Hba1 – Hemoglobin subunit alpha-1/2, Rattus norvegicus [P01946]

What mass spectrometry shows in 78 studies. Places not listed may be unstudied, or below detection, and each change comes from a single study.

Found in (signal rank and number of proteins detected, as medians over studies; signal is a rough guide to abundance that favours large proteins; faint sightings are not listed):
* heart primordium  no. 1 of 7200 (1 study)
* primitive heart tube  no. 1 of 7100 (1 study)
* cochlea  no. 3 of 2000 (1 study)
* submandibular gland  no. 5 of 4700 (1 study)
* prostate  no. 5 of 3900 (1 study)
* colon  no. 4 of 1800 (1 study)
* lung  no. 8 of 6400 (2 studies, 2 to 15)
* liver  no. 10 of 3300 (12 studies, middle half 4 to 110)
* heart left ventricle  no. 10 of 2800 (5 studies, 1 to 140)
* heart  no. 12 of 2100 (13 studies, middle half 9 to 82)
* spleen  no. 16 of 2600 (1 study)
* heart ventricle  no. 15 of 2100 (1 study)
* periodontal ligament  no. 5 of 190 (1 study)
* kidney  no. 27 of 5100 (4 studies, 4 to 320)
* bronchoalveolar lavage fluid  no. 9 of 470 (1 study)
* skin  no. 12 of 780 (1 study)
* retina  no. 14 of 690 (1 study)
* ovary  no. 29 of 2400 (1 study)
* muscle  no. 26 of 1400 (1 study)
* right ventricle  no. 26 of 1000 (1 study)
* hippocampus  no. 81 of 5600 (5 studies, 56 to 470)
* lateral septum  no. 71 of 3800 (1 study)
* biotube graft  no. 54 of 1600 (1 study)
* gastrocnemius muscle  no. 29 of 400 (1 study)
* tibialis anterior muscle  no. 40 of 640 (1 study)
* plantaris muscle  no. 58 of 1100 (1 study)
* frontal cortex  no. 150 of 5800 (2 studies, 64 to 240)
* spinal cord  no. 150 of 4900 (3 studies, 3 to 170)
* neocortex  no. 130 of 3300 (1 study)
* cerebral cortex  no. 140 of 3900 (1 study)
* blood plasma  no. 60 of 650 (2 studies, 14 to 110)
* testis  no. 160 of 2900 (2 studies, 2 to 310)
* ependymal cells  no. 140 of 1100 (1 study)
* brain  no. 280 of 3100 (4 studies, 2 to 740)
* spinal dorsal horn  no. 250 of 1700 (1 study)
* skeletal muscle  no. 250 of 1700 (1 study)
* tendon  no. 100 of 220 (1 study)
* saliva  no. 220 of 360 (1 study)
* urine  no. 650 of 1900 (1 study)
* cardiomyocytes  no. 1100 of 4200 (2 studies, 460 to 1800)

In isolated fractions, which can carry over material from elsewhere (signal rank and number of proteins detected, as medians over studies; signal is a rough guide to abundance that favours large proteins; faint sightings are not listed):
* spleen, extracellular matrix extract  no. 2 of 480 (1 study)
* BxPC-3 cells, extracellular vesicles (Homo sapiens with Rattus norvegicus)  no. 9 of 960 (1 study)
* precision-cut lung slices, culture medium  no. 6 of 220 (1 study)
* hippocampus, synaptoneurosomes  no. 120 of 3800 (1 study)
* brain, synaptic vesicles  no. 190 of 2300 (2 studies, 140 to 240)
* prefrontal cortex, synaptosomes  no. 180 of 1800 (1 study)
* outer renal cortex, depleted of abundant proteins  no. 170 of 1500 (1 study)
* blood plasma, depleted of abundant proteins  no. 77 of 270 (3 studies, 31 to 300)
* prefrontal cortex, cytosol  no. 170 of 1200 (2 studies, 170 to 180)
* juxtamedullary renal cortex, depleted of abundant proteins  no. 230 of 1500 (1 study)
* prefrontal cortex, synaptosol  no. 200 of 850 (1 study)
* prefrontal cortex, non-synaptic mitochondria  no. 280 of 960 (1 study)
* frontal cortex, synaptosomes  no. 870 of 6700 (1 study)

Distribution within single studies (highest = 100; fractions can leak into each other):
* spleen 100, heart 93, lung 73, liver 18, down to brain 7

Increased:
* lung tissue of rats | 3 h after oleic acid vs before treatment | 1.7x (n=3)
* lung tissue of rats | 6 h after oleic acid vs before treatment | 1.8x (n=3)
* T10 spinal cord tissue of adult female rats | spinal cord injury vs sham-operated control | 8.4x (n=3)

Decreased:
* colon tissue of rats | TNBS-induced ulcerative colitis vs untreated control | 2.3x (n=3)
* heart tissue of rats | 15 days vs day of myocardial infarction, untreated | 1.5x (n=3)

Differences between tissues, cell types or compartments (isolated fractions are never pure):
* Rattus norvegicus brain | synaptic vesicle fraction vs synaptosome fraction | 3.4x lower (n=3)
* femoral bone tissue of rats | defect callus with scaffold vs contralateral bone, non-diabetic rats, 21 days | 1.7x lower (n=4)
* Rattus norvegicus | kidney vs lung | 5.2x lower (n=8, technical repeats)
* Rattus norvegicus | liver vs brain | 2.3x higher (n=8, technical repeats)
* Rattus norvegicus | skeletal muscle vs liver, both fresh frozen | 2.5x lower (n=4)
* Rattus norvegicus | skeletal muscle vs heart | 5.4x lower (n=8, technical repeats)
* Rattus norvegicus | testis vs liver, both fresh frozen | 2.3x lower (n=4)